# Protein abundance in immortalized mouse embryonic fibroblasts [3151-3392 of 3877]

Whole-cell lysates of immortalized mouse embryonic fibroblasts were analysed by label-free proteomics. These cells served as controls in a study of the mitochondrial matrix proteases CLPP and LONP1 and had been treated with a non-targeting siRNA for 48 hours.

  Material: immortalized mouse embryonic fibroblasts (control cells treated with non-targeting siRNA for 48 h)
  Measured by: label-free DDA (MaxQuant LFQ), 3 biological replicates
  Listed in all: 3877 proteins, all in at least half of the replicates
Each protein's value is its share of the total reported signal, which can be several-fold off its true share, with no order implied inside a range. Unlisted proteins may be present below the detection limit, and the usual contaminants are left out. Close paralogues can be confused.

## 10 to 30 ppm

| Gene | Protein id |
| --- | --- |
| Abcb1b/Abcb1a | P06795 |
| Abcc1 | O35379 |
| Acbd6 | Q9D061 |
| Acsl3 | Q9CZW4 |
| Acsl5 | Q8JZR0 |
| Adar | Q99MU3 |
| Aftph | Q80WT5 |
| Ankrd28 | Q505D1 |
| Ankrd31 | A0A140LI88 |
| Arhgef10 | Q8C033 |
| Arid2 | E9Q7E2 |
| Arl2 | Q9D0J4 |
| Asb6 | Q91ZU1 |
| Atp6ap1 | Q9R1Q9 |
| B3glct | Q8BHT6 |
| Bad | Q61337 |
| Bag5 | Q8CI32 |
| Bsdc1 | Q80Y55 |
| Cactin | Q9CS00 |
| Camsap1 | A2AHC3 |
| Cc2d1b | Q8BRN9 |
| Ccdc86 | Q9JJ89 |
| Ccdc9 | Q8VC31 |
| Ccn2 | P29268 |
| Ccnb2 | P30276 |
| Ccnk | O88874 |
| Cd109 | Q8R422 |
| Cdk18 | Q04899 |
| Cdk5rap2 | Q8K389 |
| Cdkn2b | P55271 |
| Cenpv | Q9CXS4 |
| Chmp2a | Q9DB34 |
| Clcn5 | Q9WVD4 |
| Commd10 | Q8JZY2 |
| Crot | Q9DC50 |
| Cwf19l2 | Q8BG79 |
| Cybc1 | Q3TYS2 |
| Czib | Q8BHG2 |
| Ddx31 | Q6NZQ2 |
| Ddx52 | Q8K301 |
| Ddx54 | Q8K4L0 |
| Desi1 | Q9CQT7 |
| Dido1 | Q8C9B9 |
| Dip2a | Q8BWT5 |
| Dlgap4 | B1AZP2 |
| Dnajb12 | Q9QYI4 |
| Dnajc24 | Q91ZF0 |
| Dock1 | Q8BUR4 |
| Dpm1 | O70152 |
| Edem3 | Q2HXL6 |
| Elp5 | Q99L85 |
| Enpp5 | Q9EQG7 |
| Epdr1 | Q99M71 |
| Erbin | Q80TH2 |
| Exoc5 | Q3TPX4 |
| Fam111a | Q9D2L9 |
| Fbxo6 | Q9QZN4 |
| Fcsk | Q7TMC8 |
| Fdft1 | P53798 |
| Fech | P22315 |
| Fgd3 | O88842 |
| Fmn1 | Q05860 |
| Fnbp1 | Q80TY0 |
| Fnbp4 | Q6ZQ03 |
| Fndc3b | Q6NWW9 |
| Fosl1 | P48755 |
| Frmd8 | Q3UFK8 |
| Fundc2 | Q9D6K8 |
| Fxn | O35943 |
| Gale | Q8R059 |
| Galnt2 | Q6PB93 |
| Gcdh | Q60759 |
| Gcfc2 | Q8BKT3 |
| Gcsh | Q91WK5 |
| Gemin6 | Q9CX53 |
| Glmp | Q9JHJ3 |
| Gmppa | Q922H4 |
| Gmppb | Q8BTZ7 |
| Gosr2 | O35166 |
| Gpatch8 | A2A6A1 |
| Grcc10 | O35127 |
| Gsk3a | Q2NL51 |
| Gtf3c2 | Q8BL74 |
| Hdhd2 | Q3UGR5 |
| Hmces | Q8R1M0 |
| Hmg20a | Q9DC33 |
| Hs1bp3 | Q3TC93 |
| Hspa2 | P17156 |
| Ifi35 | Q9D8C4 |
| Ift22 | Q9DAI2 |
| Impact | O55091 |
| Ints10 | Q8K2A7 |
| Ints11 | Q9CWS4 |
| Ints2 | Q80UK8 |
| Ipo8 | Q7TMY7 |
| Irgm1 | Q60766 |
| Ivd | Q9JHI5 |
| Kifap3 | P70188 |
| Ldhb | P16125 |
| Llph | Q9D945 |
| Loxl2 | P58022 |
| LRWD1 | Q8BUI3 |
| Macroh2a2 | Q8CCK0 |
| Mbd2 | Q9Z2E1 |
| Mccc1 | Q99MR8 |
| Med10 | Q9CXU0 |
| Med17 | Q8VCD5 |
| Med24 | Q99K74 |
| Med25 | Q8VCB2 |
| Mien1 | Q9CQ86 |
| Mlkl | Q9D2Y4 |
| Mlst8 | Q9DCJ1 |
| Mmut | P16332 |
| Morc2a | Q69ZX6 |
| Morf4l2 | Q9R0Q4 |
| Mphosph8 | Q3TYA6 |
| Mrpl24 | Q9CQ06 |
| Mrpl27 | Q99N92 |
| Mrpl28 | Q9D1B9 |
| Mrpl38 | Q8K2M0 |
| Mrpl39 | Q9JKF7 |
| Mrpl45 | Q9D0Q7 |
| Mrps2 | Q924T2 |
| Mrps23 | Q8VE22 |
| Mrps24 | Q9CQV5 |
| Mrps28 | Q9CY16 |
| Msmo1 | Q9CRA4 |
| Mtmr3 | Q8K296 |
| Naa16 | Q9DBB4 |
| Naa38 | Q9D2U5 |
| Naxd | Q9CZ42 |
| Ndufb9 | Q9CQJ8 |
| Necap1 | Q9CR95 |
| Nenf | Q9CQ45 |
| Nme7 | Q9QXL8 |
| Noct | O35710 |
| Notch2 | O35516 |
| Nudt4 | Q8R2U6 |
| Nufip1 | Q9QXX8 |
| Otulin | Q3UCV8 |
| Ovca2 | Q9D7E3 |
| Pacsin3 | Q99JB8 |
| Pak3 | Q61036 |
| Pak4 | Q8BTW9 |
| Pald1 | P70261 |
| Pam16 | Q9CQV1 |
| Parp10 | Q8CIE4 |
| Pcyox1l | Q8C7K6 |
| Pdxk | Q8K183 |
| Pgpep1 | Q9ESW8 |
| Phc2 | Q9QWH1 |
| Pi4kb | Q8BKC8 |
| Pigs | Q6PD26 |
| Pla2g15 | Q8VEB4 |
| Polr1b | P70700 |
| Polr2j | O08740 |
| Praf2 | Q9JIG8 |
| Prepl | Q8C167 |
| Ptpn21 | Q62136 |
| Pycr1 | Q922W5 |
| Qtrt1 | Q9JMA2 |
| Rab11fip1 | Q9D620 |
| Rabgef1 | Q9JM13 |
| Rbms1 | Q91W59 |
| Rbp1 | Q00915 |
| Rbpms2 | Q8VC52 |
| Rer1 | Q9CQU3 |
| Rex1bd | Q9CYZ6 |
| Rida | P52760 |
| Ripor1 | Q68FE6 |
| Rnaset2b/Rnaset2a | C0HKG6 |
| Rprd2 | Q6NXI6 |
| Rrp1b | Q91YK2 |
| Rtf2 | Q99K95 |
| Sacs | Q9JLC8 |
| Safb2 | Q80YR5 |
| Scarb2 | O35114 |
| Scrn1 | Q9CZC8 |
| Sdad1 | Q80UZ2 |
| Sdhc | Q9CZB0 |
| Sec14l1 | A8Y5H7 |
| Serpine1 | P22777 |
| Sirt1 | Q923E4 |
| Ska1 | Q9CPV1 |
| Smc6 | Q924W5 |
| Smg8 | Q8VE18 |
| Smpd4 | Q6ZPR5 |
| Smpdl3b | P58242 |
| Snx15 | Q91WE1 |
| Snx8 | Q8CFD4 |
| Sos1 | Q62245 |
| Spcs1 | Q9D958 |
| Srek1 | Q8BZX4 |
| Stard13 | Q923Q2 |
| Stx5 | Q8K1E0 |
| Stx7 | O70439 |
| Suclg2 | Q9Z2I8 |
| Surf2 | P09926 |
| Tacc1 | Q6Y685 |
| Tbc1d13 | Q8R3D1 |
| Tcf12 | Q61286 |
| Tex30 | Q3TUU5 |
| Timm10b | Q9WV96 |
| Tjap1 | Q9DCD5 |
| Tk1 | P04184 |
| Tm9sf4 | Q8BH24 |
| Tma16 | Q9CR02 |
| Tmed4 | Q8R1V4 |
| Tmem176b | Q9R1Q6 |
| Toe1 | Q9D2E2 |
| Tomm5 | B1AXP6 |
| Tor2a | Q8R1J9 |
| Trim26 | Q99PN3 |
| Trmt1l | A2RSY6 |
| Trps1 | Q925H1 |
| Tsr2 | Q8C8T8 |
| Ttc4 | Q8R3H9 |
| Tulp3 | O88413 |
| Ube2q1 | Q7TSS2 |
| Ubp1 | Q811S7 |
| Ubr3 | Q5U430 |
| Uhrf2 | Q7TMI3 |
| Urm1 | Q9D2P4 |
| Usp45 | Q8K387 |
| Utp25 | Q8BTT6 |
| Vasp | P70460 |
| Vps26c | O35075 |
| Vps37a | Q8CHS8 |
| Vps51 | Q3UVL4 |
| Vps52 | Q8C754 |
| Wiz | O88286 |
| Wwtr1 | Q9EPK5 |
| Yes1 | Q04736 |
| Yy1 | Q00899 |
| Zc3h11a | Q6NZF1 |
| Zc3hc1 | Q80YV2 |
| Znf593 | Q9DB42 |
| Znf598 | Q80YR4 |
| Zzef1 | Q5SSH7 |

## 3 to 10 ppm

| Gene | Accession |
| --- | --- |
| Crip1 | P63254 |
| Lnpk | Q7TQ95 |
| Micall2 | Q3TN34 |